## B4DKV4, cDNA FLJ60647, highly similar to Keratin, type II cytoskeletal 6B in Homo sapiens

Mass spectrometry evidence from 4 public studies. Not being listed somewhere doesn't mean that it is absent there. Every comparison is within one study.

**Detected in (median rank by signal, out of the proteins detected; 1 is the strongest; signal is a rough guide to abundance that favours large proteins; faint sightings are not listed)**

- skeletal muscle interstitial fluid  no. 210 of 380 (1 study)
- TIG-3 cells  no. 3200 of 6700 (1 study)
- HaCaT cells  no. 5600 of 8400 (1 study)

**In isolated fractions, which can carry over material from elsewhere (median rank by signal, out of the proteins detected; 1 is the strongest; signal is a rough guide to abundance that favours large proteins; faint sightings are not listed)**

- Jurkat cells, SMA-resistant membranes  no. 70 of 1500 (1 study)
- HL-60 cells, SMA-resistant membranes  no. 69 of 1400 (1 study)
- KG-1a cells, SMA-resistant membranes  no. 520 of 2700 (1 study)